**Dmel\CG7556 (GH07340p), Drosophila melanogaster**

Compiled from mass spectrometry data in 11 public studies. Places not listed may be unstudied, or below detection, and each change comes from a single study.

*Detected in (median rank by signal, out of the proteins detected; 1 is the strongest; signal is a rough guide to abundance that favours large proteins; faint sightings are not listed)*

male accessory gland; no. 720 of 1500 (1 study)
prepupa; no. 2300 of 6900 (1 study)
testis; no. 3000 of 5700 (1 study)
larva; no. 3000 of 5100 (2 studies, 2900 to 3200)
head; no. 3600 of 5800 (2 studies, 2900 to 4400)

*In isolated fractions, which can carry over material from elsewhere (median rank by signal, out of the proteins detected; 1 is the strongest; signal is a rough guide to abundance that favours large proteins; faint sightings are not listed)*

S2 cells, lipid droplets; no. 590 of 4100 (1 study)
L2-4 cells, final pellet; no. 920 of 3300 (1 study)

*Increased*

salm knockdown vs wild type — indirect flight muscles of adult Drosophila melanogaster — 1.7x (n=2)

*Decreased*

P. entomophila infection (16 h) vs uninfected — dissected guts of adult female Drosophila melanogaster — 1.7x (n=5)

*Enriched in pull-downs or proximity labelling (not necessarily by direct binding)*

dSTING-MiniTurbo pull-down vs EGFP control — streptavidin pull-downs of biotinylated proteins from Drosophila S2 cells — 58x (n=6)